DNA primase large subunit (Prim2) in Rattus norvegicus

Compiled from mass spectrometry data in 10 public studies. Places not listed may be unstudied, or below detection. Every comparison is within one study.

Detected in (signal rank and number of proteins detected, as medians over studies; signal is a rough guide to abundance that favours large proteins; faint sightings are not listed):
  heart primordium  #1600 of 7200 (1 study)
  C6 cells  #690 of 1300 (1 study)
  RCS cells  #1200 of 3400 (1 study)
  thymus  #1200 of 3800 (1 study)
  PC12 cells  #1400 of 3900 (1 study)
  primitive heart tube  #2100 of 7100 (1 study)
  INS-1E cells  #2600 of 10000 (1 study)
  INS-1 832/13 cells  #1500 of 3200 (1 study)
  astrocytes  #1700 of 3700 (1 study)
  INS-1 cells  #2200 of 5000 (1 study)
  cultured neuronal cells  #2600 of 6300 (1 study)

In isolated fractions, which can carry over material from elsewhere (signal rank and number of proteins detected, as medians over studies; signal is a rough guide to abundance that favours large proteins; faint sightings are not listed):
  INS-1E cells, cytoplasm  #1700 of 6800 (1 study)

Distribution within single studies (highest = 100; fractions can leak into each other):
  fractions of INS-1E cells: cytoplasm 100, whole 56, membranes 28, nucleus 21

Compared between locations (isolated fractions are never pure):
  Rattus norvegicus INS-1E cells; membrane fraction vs total lysate: 2.4-fold lower (n=3)
  Rattus norvegicus INS-1E cells; nucleus vs total lysate: 2.7-fold lower (n=3)